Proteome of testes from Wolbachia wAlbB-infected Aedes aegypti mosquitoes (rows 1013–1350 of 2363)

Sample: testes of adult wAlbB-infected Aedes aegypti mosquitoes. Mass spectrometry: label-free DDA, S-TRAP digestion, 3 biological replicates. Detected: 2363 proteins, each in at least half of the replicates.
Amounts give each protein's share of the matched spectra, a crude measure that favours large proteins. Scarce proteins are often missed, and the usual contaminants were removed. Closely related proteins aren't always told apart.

5574761 (Cytochrome c oxidase subunit 5A, mitochondrial) — 0.027%
5576121 (dolichyl-diphosphooligosaccharide--protein glycotransferase) — 0.027%
5565892 (Reticulon-like protein) — 0.027%
5566901 (Fumarylacetoacetase-like C-terminal domain-containing protein) — 0.027%
5574647 (von Willebrand factor A domain-containing protein 8) — 0.027%
5571226 (EF-hand domain-containing protein) — 0.027%
5580073 (Ferritin) — 0.027%
5578759 (Leukotriene A(4) hydrolase) — 0.027%
5578442 (Dynein heavy chain) — 0.027%
5579143 (non-specific serine/threonine protein kinase) — 0.027%
5578887 (Uncharacterized protein) — 0.027%
5564391 (Dolichyl-diphosphooligosaccharide--protein glycosyltransferase subunit STT3A) — 0.027%
5573473 (Uncharacterized protein) — 0.027%
23687618 (Ribosomal protein L37) — 0.027%
5570462 (Ablim) — 0.027%
5571825 (Uncharacterized protein) — 0.027%
110680285 (Uncharacterized protein) — 0.027%
5565763 (Vitellogenin domain-containing protein) — 0.027%
5573753 (26S proteasome regulatory subunit 7, psd7) — 0.027%
5566470 (Annexin) — 0.027%
5571642 (Cytosol aminopeptidase domain-containing protein) — 0.027%
5572474 (Sidoreflexin) — 0.026%
23687495 (RanBP2-type domain-containing protein) — 0.026%
5575040 (Uncharacterized protein) — 0.026%
5573027 (Uncharacterized protein) — 0.026%
5566471 (Annexin) — 0.026%
5575671 (xanthine dehydrogenase) — 0.026%
5572571 (DNA polymerase alpha subunit B) — 0.026%
5564769 (GrpE protein homolog) — 0.026%
5576201 (Glucosidase 2 subunit beta) — 0.026%
5578659 (Fascin domain-containing protein) — 0.026%
5566474 (Uncharacterized protein) — 0.026%
5580173 (Uncharacterized protein) — 0.026%
5572093 (Glucose-6-phosphate 1-dehydrogenase) — 0.026%
twf (Twinfilin) — 0.026%
5568690 (ADP-ribosylation factor) — 0.026%
5576046 (Transcription factor BTF3) — 0.026%
5571437 (HTH La-type RNA-binding domain-containing protein) — 0.026%
5572735 (Vesicle coat complex COPII GTPase subunit SAR1) — 0.026%
110674164 (SH3 domain-containing protein) — 0.026%
5578596 (F-actin-capping protein subunit alpha) — 0.026%
5566462 (ADF-H domain-containing protein) — 0.026%
5579374 (Protein-L-isoaspartate O-methyltransferase) — 0.026%
5566464 (Ferrochelatase) — 0.026%
110681427 (Ferrochelatase) — 0.026%
5579840 (BAT2_N domain-containing protein) — 0.026%
5566167 (Uncharacterized protein) — 0.026%
5574367 (Uncharacterized protein) — 0.026%
5576420 (Uncharacterized protein) — 0.026%
5569124 (Ferritin) — 0.026%
5570313 (Eukaryotic translation initiation factor 2A) — 0.026%
5579904 (SMP-30/Gluconolactonase/LRE-like region domain-containing protein) — 0.026%
5567793 (NADH dehydrogenase [ubiquinone] 1 alpha subcomplex subunit 6) — 0.025%
5566495 (Transketolase-like pyrimidine-binding domain-containing protein) — 0.025%
5577930 (NADPH--hemoprotein reductase) — 0.025%
5576653 (Small ribosomal subunit protein uS12) — 0.025%
5572531 (Uncharacterized protein) — 0.025%
5564504 (Uncharacterized protein) — 0.025%
5569430 (Amidohydrolase-related domain-containing protein) — 0.025%
5567448 (Uncharacterized protein) — 0.025%
5579878 (Uncharacterized protein) — 0.025%
5564011 (Uncharacterized protein) — 0.025%
5564934 (AB hydrolase-1 domain-containing protein) — 0.025%
5566357 (Hepatocyte growth factor-regulated tyrosine kinase substrate) — 0.025%
5574159 (Ubiquitin carboxyl-terminal hydrolase) — 0.025%
5566003 (Superoxide dismutase) — 0.025%
5573116 (Uncharacterized protein) — 0.025%
5566468 (Annexin) — 0.025%
5580084 (Putative hydroxypyruvate isomerase) — 0.025%
5578986 (ER membrane protein complex subunit 1) — 0.025%
110676327 (Mitochondrial carnitine/acylcarnitine carrier protein) — 0.025%
5565281 (Ketoreductase domain-containing protein) — 0.025%
110679570 (Uncharacterized protein) — 0.025%
23687393 (Chromo domain-containing protein) — 0.024%
5569531 (60S ribosomal protein L21) — 0.024%
5565520 (methenyltetrahydrofolate cyclohydrolase) — 0.024%
AAEL004076 (Ubiquitin-like modifier-activating enzyme 5) — 0.024%
AAEL003161 (Adenylosuccinate synthetase) — 0.024%
5564045 (Ubiquitin-like modifier-activating enzyme 5) — 0.024%
AAEL003336 (RNA-splicing ligase RtcB homolog) — 0.024%
5566772 (60S ribosomal protein L35) — 0.024%
5574862 (Uncharacterized protein) — 0.024%
5576535 (Uncharacterized protein) — 0.024%
5564065 (DJ-1/PfpI domain-containing protein) — 0.024%
5567298 (Chromo domain-containing protein) — 0.024%
5572759 (Cytochrome b5) — 0.024%
5573956 (Bis(5'-nucleosyl)-tetraphosphatase [asymmetrical]) — 0.024%
110674644 (Uncharacterized protein) — 0.024%
5563857 (Chilling-inducible protein, putative) — 0.024%
5568333 (Protein deacetylase HDAC6) — 0.024%
5570325 (Uncharacterized protein) — 0.024%
5572349 (Trimethyllysine dioxygenase, mitochondrial) — 0.024%
5567385 (DZF domain-containing protein) — 0.024%
5577016 (Uncharacterized protein) — 0.024%
5568880 (V-type proton ATPase subunit G) — 0.024%
5564063 (ZAD domain-containing protein) — 0.024%
5571156 (UBC core domain-containing protein) — 0.024%
5579929 (Uncharacterized protein) — 0.024%
5579927 (Uncharacterized protein) — 0.024%
23687505 (Uncharacterized protein) — 0.024%
5566771 (RanBD1 domain-containing protein) — 0.024%
5566662 (NADH dehydrogenase [ubiquinone] 1 alpha subcomplex subunit 13) — 0.024%
110674641 (Uncharacterized protein) — 0.024%
5568287 (Chromo domain-containing protein) — 0.024%
Adk2 (Adenylate kinase) — 0.024%
AAEL004701 (Argininosuccinate synthase) — 0.024%
110679428 (Uncharacterized protein) — 0.024%
5571382 (Uncharacterized protein) — 0.024%
110675610 (Retrotransposon gag domain-containing protein) — 0.024%
110678743 (Uncharacterized protein) — 0.023%
5576131 (asparaginase) — 0.023%
5574245 (Dynein light intermediate chain) — 0.023%
5563686 (40S ribosomal protein S21) — 0.023%
5564640 (Uncharacterized protein) — 0.023%
5573070 (Uncharacterized protein) — 0.023%
110681181 (Uncharacterized protein) — 0.023%
110681032 (Uncharacterized protein) — 0.023%
5576003 (Protein SEC13 homolog) — 0.023%
5568078 (ATP synthase subunit) — 0.023%
5567061 (Structural maintenance of chromosomes protein) — 0.023%
5574494 (Small nuclear ribonucleoprotein-associated protein) — 0.023%
5565134 (Uncharacterized protein) — 0.023%
5575450 (60S ribosomal protein L36) — 0.023%
5575152 (Elongation factor Ts, mitochondrial) — 0.023%
AAEL000331 (Elongation factor Ts, mitochondrial) — 0.023%
110676916 (ATP-dependent Clp protease proteolytic subunit) — 0.023%
5563592 (60S ribosomal protein L36) — 0.023%
5572433 (ATP-dependent Clp protease proteolytic subunit) — 0.023%
5565230 (Elongin-C) — 0.023%
5567821 (NADH dehydrogenase [ubiquinone] 1 beta subcomplex subunit 8, mitochondrial) — 0.023%
110679199 (Uncharacterized protein) — 0.023%
5577132 (RBR-type E3 ubiquitin transferase) — 0.023%
5572244 (Uncharacterized protein) — 0.023%
5576044 (LRRK2 ARM repeat domain-containing protein) — 0.023%
110675611 (Retrotransposon gag domain-containing protein) — 0.023%
5566344 (Alpha-carbonic anhydrase domain-containing protein) — 0.023%
A0A6E8PGD1 (Uncharacterized protein) — 0.023%
5572121 (Cytochrome c oxidase assembly factor 3) — 0.023%
5566610 (Clustered mitochondria protein homolog) — 0.023%
5574665 (Uridine 5'-monophosphate synthase) — 0.023%
AGT (Alanine--glyoxylate aminotransferase) — 0.023%
5567521 (Dynactin subunit 1) — 0.023%
5564626 (Vacuolar protein) — 0.023%
5572652 (Protein sly1 homolog) — 0.023%
5566110 (Uncharacterized protein) — 0.023%
5575372 (Uncharacterized protein) — 0.023%
5569213 (Uncharacterized protein) — 0.023%
5570060 (Uncharacterized protein) — 0.023%
5569523 (Radial spoke head protein 9 homolog) — 0.023%
110679265 (Isochorismatase domain-containing protein 1) — 0.023%
5580206 (C2HC/C3H-type domain-containing protein) — 0.023%
23687805 (Uncharacterized protein) — 0.023%
5564858 (Chromobox-like protein 1) — 0.023%
5566352 (Uncharacterized protein) — 0.023%
5567091 (Charged multivesicular body protein 5) — 0.023%
5570558 (Serpin domain-containing protein) — 0.023%
5572005 (Dihydroorotase) — 0.023%
5578269 (Farnesyl pyrophosphate synthase) — 0.023%
5569471 (phosphatidylinositol-3-phosphatase) — 0.023%
5566764 (Uncharacterized protein) — 0.023%
5564315 (Major facilitator superfamily (MFS) profile domain-containing protein) — 0.023%
Tret1 (Facilitated trehalose transporter Tret1) — 0.023%
5565878 (Ubiquitin-like protein NEDD8) — 0.023%
23687450 (Uncharacterized protein) — 0.023%
5576845 (PID domain-containing protein) — 0.023%
5564124 (NADP-dependent oxidoreductase domain-containing protein) — 0.023%
5572563 (SAP domain-containing protein) — 0.023%
5576349 (phenylalanine--tRNA ligase) — 0.023%
5570335 (Uncharacterized protein) — 0.023%
5564056 (cystathionine gamma-lyase) — 0.023%
5577552 (Glycoside hydrolase family 19 catalytic domain-containing protein) — 0.022%
5565958 (protein-serine/threonine phosphatase) — 0.022%
5577284 (Uncharacterized protein) — 0.022%
5575750 (Uncharacterized protein) — 0.022%
5572799 (Arp2/3 complex 34 kDa subunit) — 0.022%
5573433 (Thioredoxin domain-containing protein 9) — 0.022%
5578343 (Uncharacterized protein) — 0.022%
5568428 (Dihydropteridine reductase) — 0.022%
5568977 (NADP-dependent oxidoreductase domain-containing protein) — 0.022%
5572564 (Histone-binding protein RBBP4 N-terminal domain-containing protein) — 0.022%
5574282 (DnaJ homolog l(2)tid, mitochondrial) — 0.022%
5568808 (Dynein axonemal assembly factor 1 homolog) — 0.022%
5576360 (Mitochondrial pyruvate carrier) — 0.022%
5576835 (V-type proton ATPase subunit G) — 0.022%
5573015 (eIF-4F 25 kDa subunit) — 0.022%
5573352 (Ankyrin repeat protein) — 0.022%
5570159 (UMP-CMP kinase) — 0.022%
5571322 (Uncharacterized protein) — 0.022%
5577591 (Transmembrane protein 192) — 0.022%
5565409 (Innexin) — 0.022%
5577897 (Uncharacterized protein) — 0.022%
5566689 (Uncharacterized protein) — 0.022%
110676363 (Glucosyl/glucuronosyl transferases) — 0.022%
110678287 (Uncharacterized protein) — 0.022%
5567090 (HECT domain-containing protein) — 0.022%
5564627 (thioredoxin-dependent peroxiredoxin) — 0.022%
5568016 (RRM domain-containing protein) — 0.022%
5571467 (Mitochondrial 2-oxodicarboxylate carrier) — 0.022%
23687786 (Uncharacterized protein) — 0.022%
110680527 (Uncharacterized protein) — 0.022%
5573705 (ribonucleoside-diphosphate reductase) — 0.022%
5577094 (Rho GDP dissociation inhibitor) — 0.022%
5564012 (Uncharacterized protein) — 0.022%
5567254 (Uncharacterized protein) — 0.022%
5571208 (Xaa-Pro dipeptidase) — 0.022%
A0A6E8PGE7 (Uncharacterized protein) — 0.022%
5563714 (Ubiquitin conjugation factor E4 A) — 0.022%
5575167 (Ferritin) — 0.022%
5571980 (Ubiquitin carboxyl-terminal hydrolase MINDY) — 0.022%
5566429 (Rna-binding protein cabeza) — 0.022%
5563937 (Uncharacterized protein) — 0.022%
5574930 (Phosphoacetylglucosamine mutase) — 0.022%
5567789 (Uncharacterized protein) — 0.021%
5570432 (Large ribosomal subunit protein eL24) — 0.021%
5569470 (Phosphorylase b kinase regulatory subunit) — 0.021%
5570138 (AAEL008100-PA) — 0.021%
5576127 (Uncharacterized protein) — 0.021%
5568482 (Rab32) — 0.021%
110680342 (V-type proton ATPase subunit C) — 0.021%
5577406 (Methyltransferase domain-containing protein) — 0.021%
5570125 (Uncharacterized protein) — 0.021%
110680642 (ALIX V-shaped domain-containing protein) — 0.021%
5576570 (RRM domain-containing protein) — 0.021%
5574348 (Growth and transformation-dependent protein) — 0.02%
5574745 (116 kDa U5 small nuclear ribonucleoprotein component) — 0.02%
5579216 (V-type proton ATPase subunit a) — 0.02%
5569735 (Uncharacterized protein) — 0.02%
5576703 (Uncharacterized protein) — 0.02%
5580278 (NADH dehydrogenase [ubiquinone] 1 alpha subcomplex subunit 2) — 0.02%
5572315 (EF-hand domain-containing family member C2) — 0.02%
5570546 (Acylphosphatase) — 0.02%
5569279 (Uncharacterized protein) — 0.02%
AAEL000794 (Clustered mitochondria protein homolog) — 0.02%
5568828 (NADH dehydrogenase [ubiquinone] 1 alpha subcomplex subunit 12) — 0.02%
5566652 (Kinesin light chain) — 0.02%
5565060 (ADP-ribosylation factor) — 0.02%
5567464 (Calcium channel flower) — 0.02%
5569218 (SUN domain-containing protein) — 0.02%
5571000 (m7GpppX diphosphatase) — 0.02%
5571495 (Galactose-1-phosphate uridylyltransferase) — 0.02%
5573547 (Cytokine-like nuclear factor N-PAC) — 0.02%
5566724 (Uncharacterized protein) — 0.02%
5570895 (Transcription elongation factor) — 0.02%
5580239 (Calmodulin) — 0.02%
5577630 (Cytochrome c oxidase subunit VIa/COX13) — 0.02%
110680820 (Protein arginine N-methyltransferase) — 0.02%
5580042 (AAA+ ATPase domain-containing protein) — 0.02%, detected in 2 of 3
5575800 (Gamma-glutamylcyclotransferase) — 0.02%
5565652 (Uncharacterized protein) — 0.02%
5564895 (UBC core domain-containing protein) — 0.02%
110675597 (Dynein heavy chain linker domain-containing protein) — 0.02%
110678280 (Uncharacterized protein) — 0.02%
5573513 (Uncharacterized protein) — 0.02%
5570080 (Charged multivesicular body protein 2a) — 0.02%
5571882 (Uncharacterized protein) — 0.02%
5569196 (Uncharacterized protein) — 0.02%
5573492 (Translocation protein SEC62) — 0.02%
5568552 (Uncharacterized protein) — 0.02%
5574565 (SURF1-like protein) — 0.02%
5573138 (Uncharacterized protein) — 0.02%
5575702 (Transmembrane 9 superfamily member) — 0.02%
5566678 (Uncharacterized protein) — 0.019%
5575078 (peptidylprolyl isomerase) — 0.019%
5570727 (PPM-type phosphatase domain-containing protein) — 0.019%
5564379 (RNA helicase) — 0.019%
AAEL001501 (Anamorsin homolog) — 0.019%
5573863 (Lysosome-associated membrane glycoprotein 5) — 0.019%
5568555 (Uncharacterized protein) — 0.019%
5571745 (Serine/threonine-protein phosphatase) — 0.019%
110676807 (DUF4795 domain-containing protein) — 0.019%
5565367 (Very long-chain specific acyl-CoA dehydrogenase, mitochondrial) — 0.019%
5572386 (Ubiquitin-conjugating enzyme E21) — 0.019%
5567581 (Proteasome subunit beta) — 0.019%
5567804 (Cysteinylglycine-S-conjugate dipeptidase) — 0.019%
5566529 (Pre-mRNA-processing factor 19) — 0.019%
5564252 (Ubiquinone biosynthesis monooxygenase COQ6, mitochondrial) — 0.019%
5563854 (Uncharacterized protein) — 0.019%
5573392 (hydroxymethylglutaryl-CoA lyase) — 0.019%
5563916 (Histone H2A/H2B/H3 domain-containing protein) — 0.019%
5577628 (Dynein axonemal light chain 1) — 0.019%
5578368 (Large ribosomal subunit protein P1) — 0.019%
5565839 (Large ribosomal subunit protein P1) — 0.019%
5572699 (Ras-related protein Rab-1) — 0.019%
5574783 (Nucleosome-binding factor SPN POB3 subunit) — 0.019%
110680452 (SWI/SNF complex subunit SMARCC2) — 0.019%
AAEL002464 (V-type proton ATPase subunit F) — 0.019%
5564672 (2-oxo-4-hydroxy-4-carboxy-5-ureidoimidazoline decarboxylase) — 0.019%
5576553 ((S)-3-amino-2-methylpropionate transaminase) — 0.019%
5566106 (TOG domain-containing protein) — 0.019%
110677892 (Uncharacterized protein) — 0.019%
5572478 (Vacuolar H+-ATPase V1 sector subunit D) — 0.019%
5571047 (Transcription factor MBF1) — 0.019%
5578538 (NADH dehydrogenase [ubiquinone] iron-sulfur protein 4, mitochondrial) — 0.019%
5575805 (Uncharacterized protein) — 0.019%
110675339 (Uncharacterized protein) — 0.019%
5570678 (Uncharacterized protein) — 0.019%
5566125 (Queuosine 5'-phosphate N-glycosylase/hydrolase) — 0.019%
5569849 (Uncharacterized protein) — 0.019%
5576084 (Aminotransferase class I/classII domain-containing protein) — 0.019%
5564835 (Tetratricopeptide repeat protein 14 homolog) — 0.019%
5564534 (Phosphatidylglycerophosphatase and protein-tyrosine phosphatase 1) — 0.019%
5575286 (Uncharacterized protein) — 0.019%
5576302 (TUG-UBL1 domain-containing protein) — 0.019%
110680753 (SAP domain-containing protein) — 0.019%
23687932 (Beta-glucuronidase) — 0.019%
5577327 (Transmembrane emp24 domain-containing protein eca) — 0.019%
5571983 (hydroxyacylglutathione hydrolase) — 0.019%
5579338 (Uncharacterized protein) — 0.019%
5572666 (Sepiapterin reductase) — 0.019%
5568486 (PITH domain-containing protein) — 0.019%
5576517 (Cytokine-like nuclear factor N-PAC) — 0.019%
5575209 (Medium-chain acyl-CoA ligase ACSF2, mitochondrial) — 0.019%
5570461 (Major facilitator superfamily (MFS) profile domain-containing protein) — 0.019%
5576838 (Replication protein A subunit) — 0.019%
5567836 (SH3 domain-containing protein) — 0.019%
110678469 (Putative ubiquinone oxidoreductase ndufs8/23 kDa subunit) — 0.019%
5570433 (Uncharacterized protein) — 0.019%
A0A6E8P860 (Uncharacterized protein) — 0.019%, detected in 2 of 3
Cdc42 (Cdc42 homolog) — 0.018%
5568624 (Uncharacterized protein) — 0.018%
5572265 (RNA helicase) — 0.018%
5574609 (Uncharacterized protein) — 0.018%
5570017 (Uncharacterized protein) — 0.018%
110674637 (non-specific serine/threonine protein kinase) — 0.018%
5565619 ((3R)-3-hydroxyacyl-CoA dehydrogenase) — 0.018%
23687867 (Casein kinase II subunit beta) — 0.018%
GSTe4 (glutathione transferase) — 0.018%
5574328 (PDZ domain-containing protein) — 0.018%
RpL17 (Large ribosomal subunit protein uL22) — 0.018%
5569670 (Small ribosomal subunit protein uS14) — 0.018%
5568658 (Uncharacterized protein) — 0.018%
110681042 (Uncharacterized protein) — 0.018%
5571752 (Microtubule-associated protein Jupiter) — 0.018%
5566608 (Uncharacterized protein) — 0.018%
5572541 (alanine transaminase) — 0.018%
5574333 (Prefoldin subunit 4) — 0.018%
5565384 (PIH1 domain-containing protein 1) — 0.018%
5572561 (Uncharacterized protein) — 0.018%